**Glycine max GLYMA_05G003500 BIG2 domain-containing protein**

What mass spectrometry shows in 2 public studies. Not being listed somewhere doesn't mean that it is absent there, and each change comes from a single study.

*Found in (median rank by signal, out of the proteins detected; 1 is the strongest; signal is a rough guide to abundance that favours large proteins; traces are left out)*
- root | rank 3800 of 5500 (1 study)
- leaf | rank 4400 of 7200 (1 study)

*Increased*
- flooding (2 days) vs non-flooded, in wild type — roots including hypocotyl of 4-day-old soybean seedlings, cultivar Enrei — 3.1× (n=3)